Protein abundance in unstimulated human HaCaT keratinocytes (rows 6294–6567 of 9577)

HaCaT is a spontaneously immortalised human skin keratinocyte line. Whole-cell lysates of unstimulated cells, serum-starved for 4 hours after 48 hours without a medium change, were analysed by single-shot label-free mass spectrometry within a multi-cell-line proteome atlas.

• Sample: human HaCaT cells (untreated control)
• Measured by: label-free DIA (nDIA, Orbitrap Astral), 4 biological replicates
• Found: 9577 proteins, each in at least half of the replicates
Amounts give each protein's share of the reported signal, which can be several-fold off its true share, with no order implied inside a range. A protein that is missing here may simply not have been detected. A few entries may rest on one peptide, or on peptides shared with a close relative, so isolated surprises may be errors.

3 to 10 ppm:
gene,protein
ABCG2,Broad substrate specificity ATP-binding cassette transporter ABCG2
ABHD4,(Lyso)-N-acylphosphatidylethanolamine lipase
ABHD5,1-acylglycerol-3-phosphate O-acyltransferase ABHD5
ABL2,Tyrosine-protein kinase ABL2
ACP3,Prostatic acid phosphatase
ACTR8,Actin-related protein 8
AFAP1,Actin filament-associated protein 1
ALKBH3,Alpha-ketoglutarate-dependent dioxygenase alkB homolog 3
ALKBH6,Probable RNA/DNA demethylase ALKBH6
ALS2,Alsin
AMACR,Alpha-methylacyl-CoA racemase
AMMECR1,Nuclear protein AMMECR1
ANK1,Ankyrin-1
ANKRD13D,Ankyrin repeat domain-containing protein 13D
ANKRD27,Ankyrin repeat domain-containing protein 27
ANKRD54,Ankyrin repeat domain-containing protein 54
ANXA10,Annexin A10
APC,Adenomatous polyposis coli protein
ARHGEF10L,Rho guanine nucleotide exchange factor 10-like protein
ARHGEF28,Rho guanine nucleotide exchange factor 28
ARVCF,Splicing regulator ARVCF
ASAP2,"Arf-GAP with SH3 domain, ANK repeat and PH domain-containing protein 2"
ATF7,Cyclic AMP-dependent transcription factor ATF-7
BICDL2,BICD family-like cargo adapter 2
BIN1,Myc box-dependent-interacting protein 1
BLOC1S3,Biogenesis of lysosome-related organelles complex 1 subunit 3
BLTP3B,Bridge-like lipid transfer protein family member 3B
BRPF1,Peregrin
C10orf67,"Uncharacterized protein C10orf67, mitochondrial"
C1GALT1,Glycoprotein-N-acetylgalactosamine 3-beta-galactosyltransferase 1
C1GALT1C1,C1GALT1-specific chaperone 1
C6orf120,UPF0669 protein C6orf120
CARD16,Caspase recruitment domain-containing protein 16
CASP14,Caspase-14
CBLB,E3 ubiquitin-protein ligase CBL-B
CCDC185,Coiled-coil domain-containing protein 185
CCDC92,Coiled-coil domain-containing protein 92
CD70,CD70 antigen
CDCA3,Cell division cycle-associated protein 3
CDKN1A,Cyclin-dependent kinase inhibitor 1
CDS1,Phosphatidate cytidylyltransferase 1
CEBPD,CCAAT/enhancer-binding protein delta
CENPL,Centromere protein L
CEP290,Centrosomal protein of 290 kDa
CERS6,Ceramide synthase 6
CES2,Cocaine esterase
CFAP36,Cilia- and flagella-associated protein 36
CHEK2,Serine/threonine-protein kinase Chk2
CIR1,Corepressor interacting with RBPJ 1
CKAP2L,Cytoskeleton-associated protein 2-like
CLASRP,CLK4-associating serine/arginine rich protein
CNPY4,Protein canopy homolog 4
COMMD6,COMM domain-containing protein 6
COMTD1,Catechol O-methyltransferase domain-containing protein 1
COQ2,"4-hydroxybenzoate polyprenyltransferase, mitochondrial"
CTNNBIP1,Beta-catenin-interacting protein 1
CYBRD1,Plasma membrane ascorbate-dependent reductase CYBRD1
CYP4B1,Cytochrome P450 4B1
CYTH1,Cytohesin-1
DAPP1,Dual adapter for phosphotyrosine and 3-phosphotyrosine and 3-phosphoinositide
DCAF5,DDB1- and CUL4-associated factor 5
DCP2,m7GpppN-mRNA hydrolase
DENND2D,DENN domain-containing protein 2D
DENND4A,C-myc promoter-binding protein
DGLUCY,"D-glutamate cyclase, mitochondrial"
DIPK2A,Divergent protein kinase domain 2A
DLX3,Homeobox protein DLX-3
DNAJB14,DnaJ homolog subfamily B member 14
DOLPP1,Dolichyldiphosphatase 1
DPP8,Dipeptidyl peptidase 8
DTX2,Probable E3 ubiquitin-protein ligase DTX2
EBAG9,Receptor-binding cancer antigen expressed on SiSo cells
EDEM3,ER degradation-enhancing alpha-mannosidase-like protein 3
EHF,ETS homologous factor
ELF3,ETS-related transcription factor Elf-3
EMC9,ER membrane protein complex subunit 9
EPN3,Epsin-3
EXPH5,Exophilin-5
EXT2,Exostosin-2
FAAH,Fatty-acid amide hydrolase 1
FAIM,Fas apoptotic inhibitory molecule 1
FAM118B,Protein FAM118B
FAM241A,Uncharacterized protein FAM241A
FAM76B,Protein FAM76B
FARP2,"FERM, ARHGEF and pleckstrin domain-containing protein 2"
FAT1,Protocadherin Fat 1
FBXO28,F-box only protein 28
FES,Tyrosine-protein kinase Fes/Fps
FHIP2B,FHF complex subunit HOOK-interacting protein 2B
FNIP2,Folliculin-interacting protein 2
GALT,Galactose-1-phosphate uridylyltransferase
GNA14,Guanine nucleotide-binding protein subunit alpha-14
GTPBP6,Putative GTP-binding protein 6
HAUS1,HAUS augmin-like complex subunit 1
HDAC8,Histone deacetylase 8
HDAC9,Histone deacetylase 9
HES1,Transcription factor HES-1
HOMER1,Homer protein homolog 1
HOXC11,Homeobox protein Hox-C11
HPS3,BLOC-2 complex member HPS3
HSD11B2,11-beta-hydroxysteroid dehydrogenase type 2
HUS1,Checkpoint protein HUS1
HYCC1,Hyccin
IFT20,Intraflagellar transport protein 20 homolog
IFT70A,Intraflagellar transport protein 70A
IFT88,Intraflagellar transport protein 88 homolog
INAVA,Innate immunity activator protein
INPP4A,Inositol polyphosphate-4-phosphatase type I A
INPP5B,"Type II inositol 1,4,5-trisphosphate 5-phosphatase"
INSR,Insulin receptor
IRF2,Interferon regulatory factor 2
JAK1,Tyrosine-protein kinase JAK1
JMJD1C,Probable JmjC domain-containing histone demethylation protein 2C
JMJD4,2-oxoglutarate and iron-dependent oxygenase JMJD4
KANK1,KN motif and ankyrin repeat domain-containing protein 1
KAT2B,Histone acetyltransferase KAT2B
KCTD10,BTB/POZ domain-containing adapter for CUL3-mediated RhoA degradation protein 3
KDM5C,Lysine-specific demethylase 5C
KDM5D,Lysine-specific demethylase 5D
KIF18A,Kinesin-like protein KIF18A
KIF7,Kinesin-like protein KIF7
KITLG,Kit ligand
KLHL11,Kelch-like protein 11
KLHL36,Kelch-like protein 36
KLK10,Kallikrein-10
KRT82,"Keratin, type II cuticular Hb2"
KXD1,KxDL motif-containing protein 1
L1RE1,LINE-1 retrotransposable element ORF1 protein
LCMT2,tRNA wybutosine-synthesizing protein 4
LDAF1,Lipid droplet assembly factor 1
LIAT1,Protein LIAT1
LIN54,Protein lin-54 homolog
LIPT2,"Octanoyl-[acyl-carrier-protein]:protein N-octanoyltransferase LIPT2, mitochondrial"
LMBR1,Limb region 1 protein homolog
LPIN1,Phosphatidate phosphatase LPIN1
LPIN3,Phosphatidate phosphatase LPIN3
LRCH3,DISP complex protein LRCH3
LRCH4,Leucine-rich repeat and calponin homology domain-containing protein 4
LRP10,Low-density lipoprotein receptor-related protein 10
LZTR1,Leucine-zipper-like transcriptional regulator 1
MAML2,Mastermind-like protein 2
MAP2K7,Dual specificity mitogen-activated protein kinase kinase 7
MAP7D3,MAP7 domain-containing protein 3
MAPKBP1,Mitogen-activated protein kinase-binding protein 1
MBD4,Methyl-CpG-binding domain protein 4
METTL17,"Ribosome assembly protein METTL17, mitochondrial"
MFSD1,Lysosomal dipeptide transporter MFSD1
MKLN1,Muskelin
MKRN1,E3 ubiquitin-protein ligase makorin-1
MMP2,72 kDa type IV collagenase
MOCOS,Molybdenum cofactor sulfurase
MRPL35,Large ribosomal subunit protein bL35m
MTIF3,"Translation initiation factor IF-3, mitochondrial"
MTMR3,"Phosphatidylinositol-3,5-bisphosphate 3-phosphatase MTMR3"
MTRR,Methionine synthase reductase
MTSS2,Protein MTSS 2
MTUS2,Microtubule-associated tumor suppressor candidate 2
MUC1,Mucin-1
MXRA5,Matrix-remodeling-associated protein 5
MYLK,"Myosin light chain kinase, smooth muscle"
MYO10,Unconventional myosin-X
MYO1G,Unconventional myosin-Ig
NBR1,Next to BRCA1 gene 1 protein
NOL12,Nucleolar protein 12
NOL4L,Nucleolar protein 4-like
NSMCE2,E3 SUMO-protein ligase NSE2
NUDT22,Uridine diphosphate glucose pyrophosphatase NUDT22
OGFOD3,2-oxoglutarate and iron-dependent oxygenase domain-containing protein 3
ORC6,Origin recognition complex subunit 6
ORMDL2,ORM1-like protein 2
PAFAH2,"Platelet-activating factor acetylhydrolase 2, cytoplasmic"
PAK6,Serine/threonine-protein kinase PAK 6
PARP10,Protein mono-ADP-ribosyltransferase PARP10
PAXIP1,PAX-interacting protein 1
PCDHGC3,Protocadherin gamma-C3
PCGF6,Polycomb group RING finger protein 6
PDE2A,"cGMP-dependent 3',5'-cyclic phosphodiesterase"
PDE5A,"cGMP-specific 3',5'-cyclic phosphodiesterase"
PGAP4,GPI-N-acetylgalactosamine transferase PGAP4
PHF10,PHD finger protein 10
PLEK2,Pleckstrin-2
PLXNB3,Plexin-B3
POGK,Pogo transposable element with KRAB domain
PPCDC,Phosphopantothenoylcysteine decarboxylase
PTHLH,Parathyroid hormone-related protein
PTK6,Protein-tyrosine kinase 6
PTPRM,Receptor-type tyrosine-protein phosphatase mu
PUS3,tRNA pseudouridine(38/39) synthase
QSER1,Glutamine and serine-rich protein 1
RABAC1,Prenylated Rab acceptor protein 1
RAD18,E3 ubiquitin-protein ligase RAD18
RASA2,Ras GTPase-activating protein 2
RAVER2,Ribonucleoprotein PTB-binding 2
RBBP8,DNA endonuclease RBBP8
RC3H1,Roquin-1
REEP6,Receptor expression-enhancing protein 6
RETREG2,Reticulophagy regulator 2
RHBDF1,Inactive rhomboid protein 1
RIN2,Ras and Rab interactor 2
RIOK3,Serine/threonine-protein kinase RIO3
RNASEH1,Ribonuclease H1
RRP36,Ribosomal RNA processing protein 36 homolog
SAMD9L,Sterile alpha motif domain-containing protein 9-like
SAV1,Protein salvador homolog 1
SEMA5A,Semaphorin-5A
SEPTIN1,Septin-1
SH3PXD2A,SH3 and PX domain-containing protein 2A
SIRT7,NAD-dependent protein deacetylase sirtuin-7
SLC12A7,Solute carrier family 12 member 7
SLC35D2,Nucleotide sugar transporter SLC35D2
SLC5A3,Sodium/myo-inositol cotransporter
SLC6A6,Sodium- and chloride-dependent taurine transporter
SLC6A9,Sodium- and chloride-dependent glycine transporter 1
SMCR8,Guanine nucleotide exchange protein SMCR8
SP110,Sp110 nuclear body protein
SP3,Transcription factor Sp3
SPDL1,Protein Spindly
STOM,Stomatin
STON2,Stonin-2
SUV39H2,Histone-lysine N-methyltransferase SUV39H2
TADA1,Transcriptional adapter 1
TAF3,Transcription initiation factor TFIID subunit 3
TANK,TRAF family member-associated NF-kappa-B activator
TBC1D1,TBC1 domain family member 1
TCEAL1,Transcription elongation factor A protein-like 1
TDRD3,Tudor domain-containing protein 3
TENT4B,Terminal nucleotidyltransferase 4B
TEX30,Testis-expressed protein 30
TFAP2C,Transcription factor AP-2 gamma
TGFB1I1,Transforming growth factor beta-1-induced transcript 1 protein
TGM1,Protein-glutamine gamma-glutamyltransferase K
THAP12,52 kDa repressor of the inhibitor of the protein kinase
TIMP2,Metalloproteinase inhibitor 2
TMC6,Transmembrane channel-like protein 6
TMEM132A,Transmembrane protein 132A
TMEM164,Transmembrane protein 164
TMEM243,Transmembrane protein 243
TNK1,Non-receptor tyrosine-protein kinase TNK1
TRAPPC9,Trafficking protein particle complex subunit 9
TRERF1,Transcriptional-regulating factor 1
TRIAP1,TP53-regulated inhibitor of apoptosis 1
TRMT61B,"tRNA (adenine(58)-N(1))-methyltransferase, mitochondrial"
TSEN2,tRNA-splicing endonuclease subunit Sen2
TTPAL,Alpha-tocopherol transfer protein-like
TXNDC15,Thioredoxin domain-containing protein 15
TYK2,Non-receptor tyrosine-protein kinase TYK2
UBE2B,Ubiquitin-conjugating enzyme E2 B
UBR3,E3 ubiquitin-protein ligase UBR3
UGCG,Ceramide glucosyltransferase
UNC5B,Netrin receptor UNC5B
USF1,Upstream stimulatory factor 1
USF2,Upstream stimulatory factor 2
USP22,Ubiquitin carboxyl-terminal hydrolase 22
UXS1,UDP-glucuronic acid decarboxylase 1
VRK3,Serine/threonine-protein kinase VRK3
VTCN1,V-set domain-containing T-cell activation inhibitor 1
WASF1,Actin-binding protein WASF1
WASH6P,WAS protein family homolog 6
WDFY3,WD repeat and FYVE domain-containing protein 3
WDR24,GATOR2 complex protein WDR24
WDR5B,WD repeat-containing protein 5B
WDR7,WD repeat-containing protein 7
WWP2,NEDD4-like E3 ubiquitin-protein ligase WWP2
YPEL5,Protein yippee-like 5
ZC2HC1A,Zinc finger C2HC domain-containing protein 1A
ZDHHC20,Palmitoyltransferase ZDHHC20
ZFAND2B,AN1-type zinc finger protein 2B
ZFAND5,AN1-type zinc finger protein 5
ZFP36L1,mRNA decay activator protein ZFP36L1
ZFYVE26,Zinc finger FYVE domain-containing protein 26
ZMYM1,Zinc finger MYM-type protein 1
ZNF281,Zinc finger protein 281
ZNF768,Zinc finger protein 768
ZSWIM8,Zinc finger SWIM domain-containing protein 8